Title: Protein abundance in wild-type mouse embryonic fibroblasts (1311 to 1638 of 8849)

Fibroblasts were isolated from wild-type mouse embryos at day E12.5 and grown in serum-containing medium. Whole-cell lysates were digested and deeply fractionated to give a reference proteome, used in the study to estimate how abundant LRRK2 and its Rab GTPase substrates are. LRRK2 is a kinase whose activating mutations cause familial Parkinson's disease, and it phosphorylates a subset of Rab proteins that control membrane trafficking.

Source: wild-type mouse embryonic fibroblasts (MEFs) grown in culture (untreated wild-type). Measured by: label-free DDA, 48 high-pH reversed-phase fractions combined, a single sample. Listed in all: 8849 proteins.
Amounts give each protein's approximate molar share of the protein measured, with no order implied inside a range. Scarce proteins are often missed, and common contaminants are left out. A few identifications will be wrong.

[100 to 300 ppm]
- Abhd12 – Lysophosphatidylserine lipase ABHD12
- Adh5 – Alcohol dehydrogenase class-3
- Agps – Alkyldihydroxyacetonephosphate synthase, peroxisomal
- Akr1b8 – Aldose reductase-related protein 2
- Aldh9a1 – 4-trimethylaminobutyraldehyde dehydrogenase
- Bcas2 – Pre-mRNA-splicing factor SPF27
- Cbfb – Core-binding factor subunit beta
- Cd109 – CD109 antigen
- Clint1 – Clathrin interactor 1
- Coro1a – Coronin-1A
- Cpsf6 – Cleavage and polyadenylation specificity factor subunit 6
- Creg1 – Protein CREG1
- Dctn1 – Dynactin subunit 1
- Dnm2 – Dynamin-2
- Ehd4 – EH domain-containing protein 4
- Eif3j1/Eif3j2 – Eukaryotic translation initiation factor 3 subunit J-A
- Eny2 – Transcription and mRNA export factor ENY2
- Ewsr1 – RNA-binding protein EWS
- Gja1 – Gap junction alpha-1 protein
- Grhpr – Glyoxylate reductase/hydroxypyruvate reductase
- Hacd2 – Very-long-chain (3R)-3-hydroxyacyl-CoA dehydratase 2
- Idh3g – Isocitrate dehydrogenase [NAD] subunit gamma 1, mitochondrial
- Lypla2 – Acyl-protein thioesterase 2
- Nsun2 – RNA cytosine C(5)-methyltransferase NSUN2
- P3h4 – Endoplasmic reticulum protein SC65
- Pacsin2 – Protein kinase C and casein kinase substrate in neurons protein 2
- Pdcd10 – Programmed cell death protein 10
- Plxdc2 – Plexin domain-containing protein 2
- Psme2 – Proteasome activator complex subunit 2
- Pura – Transcriptional activator protein Pur-alpha
- Samm50 – Sorting and assembly machinery component 50 homolog
- Tmed1 – Transmembrane emp24 domain-containing protein 1
- Tpd52 – Tumor protein D52
- Txn2 – Thioredoxin, mitochondrial
- Ubtf – Nucleolar transcription factor 1

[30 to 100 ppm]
- Aacs – Acetoacetyl-CoA synthetase
- Abi1 – Abl interactor 1
- Acadsb – Short/branched chain specific acyl-CoA dehydrogenase, mitochondrial
- Acat2 – Acetyl-CoA acetyltransferase, cytosolic
- Actl6a – Actin-like protein 6A
- Aebp1 – Adipocyte enhancer-binding protein 1
- Afg2a – ATPase family gene 2 protein homolog A
- Aip – AH receptor-interacting protein
- Alcam – CD166 antigen
- Aldh6a1 – Methylmalonate-semialdehyde/malonate-semialdehyde dehydrogenase [acylating], mitochondrial
- Alg5 – Dolichyl-phosphate beta-glucosyltransferase
- Angptl2 – Angiopoietin-related protein 2
- Ap2a2 – AP-2 complex subunit alpha-2
- Ap3b1 – AP-3 complex subunit beta-1
- Ap3s1 – AP-3 complex subunit sigma-1
- Apool – MICOS complex subunit Mic27
- Arl2 – ADP-ribosylation factor-like protein 2
- Arpp19 – cAMP-regulated phosphoprotein 19
- Arsa – Arylsulfatase A
- Arsb – Arylsulfatase B
- Atad1 – Outer mitochondrial transmembrane helix translocase
- Atad3a – ATPase family AAA domain-containing protein 3A
- Atg3 – Ubiquitin-like-conjugating enzyme ATG3
- Atp2b1 – Plasma membrane calcium-transporting ATPase 1
- Atp6ap1 – V-type proton ATPase subunit S1
- Atp6v1c1 – V-type proton ATPase subunit C 1
- Atp6v1d – V-type proton ATPase subunit D
- Atxn2l – Ataxin-2-like protein
- B2m – Beta-2-microglobulin
- Bag6 – Large proline-rich protein BAG6
- Bak1 – Bcl-2 homologous antagonist/killer
- Bcat2 – Branched-chain-amino-acid aminotransferase, mitochondrial
- Blvra – Biliverdin reductase A
- Bsg – Basigin
- Bzw2 – eIF5-mimic protein 1
- Cab39 – Calcium-binding protein 39
- Carm1 – Histone-arginine methyltransferase CARM1
- Casp3 – Caspase-3
- Cbln4 – Cerebellin-4
- Cbr2 – Carbonyl reductase [NADPH] 2
- Cd47 – Leukocyte surface antigen CD47
- Celf1 – CUGBP Elav-like family member 1
- Cers2 – Ceramide synthase 2
- Chd4 – Chromodomain-helicase-DNA-binding protein 4
- Chmp2a – Charged multivesicular body protein 2a
- Clpp – ATP-dependent Clp protease proteolytic subunit, mitochondrial
- Cltb – Clathrin light chain B
- Cnpy3 – Protein canopy homolog 3
- Cops3 – COP9 signalosome complex subunit 3
- Cox7a2 – Cytochrome c oxidase subunit 7A2, mitochondrial
- Crip1 – Cysteine-rich protein 1
- Crk – Adapter molecule crk
- Ctbp1 – C-terminal-binding protein 1
- Cthrc1 – Collagen triple helix repeat-containing protein 1
- Cul1 – Cullin-1
- Cyfip1 – Cytoplasmic FMR1-interacting protein 1
- Cyp51a1 – Lanosterol 14-alpha demethylase
- Dbnl – Drebrin-like protein
- Dbt – Lipoamide acyltransferase component of branched-chain alpha-keto acid dehydrogenase complex, mitochondrial
- Dctn3 – Dynactin subunit 3
- Ddt – D-dopachrome decarboxylase
- Ddx19a – ATP-dependent RNA helicase DDX19A
- Dhrs7 – Dehydrogenase/reductase SDR family member 7
- Dnajc10 – DnaJ homolog subfamily C member 10
- Dnajc8 – DnaJ homolog subfamily C member 8
- Dnm1l – Dynamin-1-like protein
- Ebna1bp2 – Probable rRNA-processing protein EBP2
- Ecm1 – Extracellular matrix protein 1
- Eef1e1 – Eukaryotic translation elongation factor 1 epsilon-1
- Eif4a2 – Eukaryotic initiation factor 4A-II
- Ensa – Alpha-endosulfine
- Epb41l2 – Band 4.1-like protein 2
- Etfdh – Electron transfer flavoprotein-ubiquinone oxidoreductase, mitochondrial
- Ethe1 – Persulfide dioxygenase ETHE1, mitochondrial
- Fabp3 – Fatty acid-binding protein, heart
- Far1 – Fatty acyl-CoA reductase 1
- Farp1 – FERM, ARHGEF and pleckstrin domain-containing protein 1
- Farsa – Phenylalanine--tRNA ligase alpha subunit
- Fech – Ferrochelatase, mitochondrial
- Fen1 – Flap endonuclease 1
- Fgf2 – Fibroblast growth factor 2
- Fhl3 – Four and a half LIM domains protein 3
- Flii – Protein flightless-1 homolog
- Flot1 – Flotillin-1
- Fxyd1 – Phospholemman
- Gas2 – Growth arrest-specific protein 2
- Gla – Alpha-galactosidase A
- Glrx5 – Glutaredoxin-related protein 5, mitochondrial
- Gmppa – Mannose-1-phosphate guanylyltransferase regulatory subunit alpha
- Gmppb – Mannose-1-phosphate guanylyltransferase catalytic subunit beta
- Gnpda1 – Glucosamine-6-phosphate deaminase 1
- Golim4 – Golgi integral membrane protein 4
- Gorasp2 – Golgi reassembly-stacking protein 2
- Gosr2 – Golgi SNAP receptor complex member 2
- Gpd2 – Glycerol-3-phosphate dehydrogenase, mitochondrial
- Gpx7 – Glutathione peroxidase 7
- Gyg1 – Glycogenin-1
- H1-5 – Histone H1.5
- Hacd3 – Very-long-chain (3R)-3-hydroxyacyl-CoA dehydratase 3
- Hat1 – Histone acetyltransferase type B catalytic subunit
- Hdac2 – Histone deacetylase 2
- Hmga1 – High mobility group protein HMG-I/HMG-Y
- Hnrnpll – Heterogeneous nuclear ribonucleoprotein L-like
- Hnrnpul1 – Heterogeneous nuclear ribonucleoprotein U-like protein 1
- Hpcal1 – Hippocalcin-like protein 1
- Hspa13 – Heat shock 70 kDa protein 13
- Iars2 – Isoleucine--tRNA ligase, mitochondrial
- Ide – Insulin-degrading enzyme
- Igf2 – Insulin-like growth factor 2
- Il1rl1 – Interleukin-1 receptor-like 1
- Ilvbl – 2-hydroxyacyl-CoA lyase 2
- Impa1 – Inositol monophosphatase 1
- Impact – Protein IMPACT
- Ipo4 – Importin-4
- Irgm1 – Immunity-related GTPase family M protein 1
- Itpa – Inosine triphosphate pyrophosphatase
- Jpt2 – Jupiter microtubule associated homolog 2
- Kcnab2 – Voltage-gated potassium channel subunit beta-2
- Klc1 – Kinesin light chain 1
- Kpna2 – Importin subunit alpha-1
- Kpna6 – Importin subunit alpha-7
- Lamb1 – Laminin subunit beta-1
- Lamtor4 – Ragulator complex protein LAMTOR4
- Lamtor5 – Ragulator complex protein LAMTOR5
- Lclat1 – Lysocardiolipin acyltransferase 1
- Letm1 – Mitochondrial proton/calcium exchanger protein
- Lgalsl – Galectin-related protein
- Lima1 – LIM domain and actin-binding protein 1
- Lipa – Lysosomal acid lipase/cholesteryl ester hydrolase
- Lmf2 – Lipase maturation factor 2
- Lmnb2 – Lamin-B2
- Lnpep – Leucyl-cystinyl aminopeptidase
- Lsm4 – U6 snRNA-associated Sm-like protein LSm4
- Lsm8 – U6 snRNA-associated Sm-like protein LSm8
- Ltbp1 – Latent-transforming growth factor beta-binding protein 1
- Macroh2a2 – Core histone macro-H2A.2
- Magt1 – Dolichyl-diphosphooligosaccharide--protein glycosyltransferase subunit MAGT1
- Map4 – Microtubule-associated protein 4
- Mat2b – Methionine adenosyltransferase 2 subunit beta
- Mcm2 – DNA replication licensing factor MCM2
- Mcm3 – DNA replication licensing factor MCM3
- Memo1 – Protein MEMO1
- Metap2 – Methionine aminopeptidase 2
- Mgst3 – Glutathione S-transferase 3, mitochondrial
- Mia3 – Transport and Golgi organization protein 1 homolog
- Mix23 – Protein MIX23
- Mme – Neprilysin
- Mprip – Myosin phosphatase Rho-interacting protein
- Mrc2 – C-type mannose receptor 2
- Mrps23 – Small ribosomal subunit protein mS23
- Msmo1 – Methylsterol monooxygenase 1
- Mta2 – Metastasis-associated protein MTA2
- Mtarc2 – Mitochondrial amidoxime reducing component 2
- Mtch1 – Mitochondrial carrier homolog 1
- Mthfd1l – Monofunctional C1-tetrahydrofolate synthase, mitochondrial
- Mtnd1 – NADH-ubiquinone oxidoreductase chain 1
- Mtx2 – Metaxin-2
- Myo1e – Unconventional myosin-Ie
- Naga – Alpha-N-acetylgalactosaminidase
- Naxd – ATP-dependent (S)-NAD(P)H-hydrate dehydratase
- Nckap1 – Nck-associated protein 1
- Ndufa7 – NADH dehydrogenase [ubiquinone] 1 alpha subcomplex subunit 7
- Ndufb11 – NADH dehydrogenase [ubiquinone] 1 beta subcomplex subunit 11, mitochondrial
- Ndufb3 – NADH dehydrogenase [ubiquinone] 1 beta subcomplex subunit 3
- Ndufb5 – NADH dehydrogenase [ubiquinone] 1 beta subcomplex subunit 5, mitochondrial
- Ndufb6 – NADH dehydrogenase [ubiquinone] 1 beta subcomplex subunit 6
- Ndufs8 – NADH dehydrogenase [ubiquinone] iron-sulfur protein 8, mitochondrial
- Nipsnap2 – Protein NipSnap homolog 2
- Nit2 – Omega-amidase NIT2
- Nmt1 – Glycylpeptide N-tetradecanoyltransferase 1
- Nomo1 – BOS complex subunit NOMO1
- Nudcd2 – NudC domain-containing protein 2
- Nudt5 – ADP-sugar pyrophosphatase
- Nup85 – Nuclear pore complex protein Nup85
- Pabpn1 – Polyadenylate-binding protein 2
- Pakap – PALM2-AKAP2 fusion protein
- Pbdc1 – Protein PBDC1
- Pdap1 – 28 kDa heat- and acid-stable phosphoprotein
- Pef1 – Peflin
- Pfdn1 – Prefoldin subunit 1
- Pfdn5 – Prefoldin subunit 5
- Pfkp – ATP-dependent 6-phosphofructokinase, platelet type
- Pgam5 – Serine/threonine-protein phosphatase PGAM5, mitochondrial
- Pgm1 – Phosphoglucomutase-1
- Phf5a – PHD finger-like domain-containing protein 5A
- Pin4 – Peptidyl-prolyl cis-trans isomerase NIMA-interacting 4
- Pkd2 – Polycystin-2
- Pla2g15 – Lysosomal phospholipase A and acyltransferase
- Pla2g4a – Cytosolic phospholipase A2
- Plscr3 – Phospholipid scramblase 3
- Pofut1 – GDP-fucose protein O-fucosyltransferase 1
- Poglut1 – Protein O-glucosyltransferase 1
- Polr1c – DNA-directed RNA polymerases I and III subunit RPAC1
- Polr2k – DNA-directed RNA polymerases I, II, and III subunit RPABC4
- Pon3 – Serum paraoxonase/lactonase 3
- Ppfibp1 – Liprin-beta-1
- Ppme1 – Protein phosphatase methylesterase 1
- Ppp1cb – Serine/threonine-protein phosphatase PP1-beta catalytic subunit
- Ppp1r2 – Protein phosphatase inhibitor 2
- Ppp1r7 – Protein phosphatase 1 regulatory subunit 7
- Prkca – Protein kinase C alpha type
- Prkra – Interferon-inducible double-stranded RNA-dependent protein kinase activator A
- Psip1 – PC4 and SFRS1-interacting protein
- Psmd10 – 26S proteasome non-ATPase regulatory subunit 10
- Psmd5 – 26S proteasome non-ATPase regulatory subunit 5
- Pspc1 – Paraspeckle component 1
- Ptbp3 – Polypyrimidine tract-binding protein 3
- Ptpa – Serine/threonine-protein phosphatase 2A activator
- Ptpn11 – Tyrosine-protein phosphatase non-receptor type 11
- Purb – Transcriptional regulator protein Pur-beta
- Pycr3 – Pyrroline-5-carboxylate reductase 3
- Qdpr – Dihydropteridine reductase
- Rab32 – Ras-related protein Rab-32
- Rai14 – Ankycorbin
- Rala – Ras-related protein Ral-A
- Rap2a – Ras-related protein Rap-2a
- Rap2c – Ras-related protein Rap-2c
- Rbm39 – RNA-binding protein 39
- Rexo2 – Oligoribonuclease, mitochondrial
- Rfc3 – Replication factor C subunit 3
- Rnpep – Aminopeptidase B
- Romo1 – Reactive oxygen species modulator 1
- Rraga/Rragb – Ras-related GTP-binding protein A
- Rsu1 – Ras suppressor protein 1
- Rxfp1 – Relaxin receptor 1
- Samhd1 – Deoxynucleoside triphosphate triphosphohydrolase SAMHD1
- Sap18 – Histone deacetylase complex subunit SAP18
- Scamp3 – Secretory carrier-associated membrane protein 3
- Scfd1 – Sec1 family domain-containing protein 1
- Sdcbp – Syntenin-1
- Sephs1 – Selenide, water dikinase 1
- Septin5 – Septin-5
- Sf3a2 – Splicing factor 3A subunit 2
- Sfrp1 – Secreted frizzled-related protein 1
- Sh3gl1 – Endophilin-A2
- Sigmar1 – Sigma non-opioid intracellular receptor 1
- Slc25a10 – Mitochondrial dicarboxylate carrier
- Smap – Small acidic protein
- Smarca5 – SWI/SNF-related matrix-associated actin-dependent regulator of chromatin subfamily A member 5
- Smoc2 – SPARC-related modular calcium-binding protein 2
- Snf8 – Vacuolar-sorting protein SNF8
- Snrpa – U1 small nuclear ribonucleoprotein A
- Snx1 – Sorting nexin-1
- Snx5 – Sorting nexin-5
- Soat1 – Sterol O-acyltransferase 1
- Srp54 – Signal recognition particle subunit SRP54
- Srp68 – Signal recognition particle subunit SRP68
- Srp9 – Signal recognition particle 9 kDa protein
- Srpra – Signal recognition particle receptor subunit alpha
- Srsf10 – Serine/arginine-rich splicing factor 10
- Srsf5 – Serine/arginine-rich splicing factor 5
- Stat3 – Signal transducer and activator of transcription 3
- Sugt1 – Protein SGT1 homolog
- Supt16h – FACT complex subunit SPT16
- Synj2bp – Synaptojanin-2-binding protein
- Tacc1 – Transforming acidic coiled-coil-containing protein 1
- Tcea1 – Transcription elongation factor A protein 1
- Tgfbi – Transforming growth factor-beta-induced protein ig-h3
- Tial1 – Nucleolysin TIAR
- Timm13 – Mitochondrial import inner membrane translocase subunit Tim13
- Timm23 – Mitochondrial import inner membrane translocase subunit Tim23
- Tmbim1 – Protein lifeguard 3
- Tmed5 – Transmembrane emp24 domain-containing protein 5
- Tmem214 – Transmembrane protein 214
- Tmem256 – Transmembrane protein 256
- Tmem263 – Transmembrane protein 263
- Tmx4 – Thioredoxin-related transmembrane protein 4
- Top1 – DNA topoisomerase 1
- Tor1aip2 – Torsin-1A-interacting protein 2
- Tor1b – Torsin-1B
- Trappc3 – Trafficking protein particle complex subunit 3
- Tsfm – Elongation factor Ts, mitochondrial
- Tsg101 – Tumor susceptibility gene 101 protein
- Tuba4a – Tubulin alpha-4A chain
- Uba2 – SUMO-activating enzyme subunit 2
- Uba6 – Ubiquitin-like modifier-activating enzyme 6
- Ubl5 – Ubiquitin-like protein 5
- Uchl3 – Ubiquitin carboxyl-terminal hydrolase isozyme L3
- Uqcrfs1 – Cytochrome b-c1 complex subunit Rieske, mitochondrial
- Vamp8 – Vesicle-associated membrane protein 8
- Vbp1 – Prefoldin subunit 3
- Vma21 – Vacuolar ATPase assembly integral membrane protein Vma21
- Vmp1 – Vacuole membrane protein 1
- Vps25 – Vacuolar protein-sorting-associated protein 25
- Vps4b – Vacuolar protein sorting-associated protein 4B
- Wars1 – Tryptophan--tRNA ligase, cytoplasmic
- Xpnpep1 – Xaa-Pro aminopeptidase 1
- Xrcc6 – X-ray repair cross-complementing protein 6
- Yif1a – Protein YIF1A
- Yif1b – Protein YIF1B
- Zc3h15 – Zinc finger CCCH domain-containing protein 15
- Znf207 – BUB3-interacting and GLEBS motif-containing protein ZNF207
- Znf706 – Zinc finger protein 706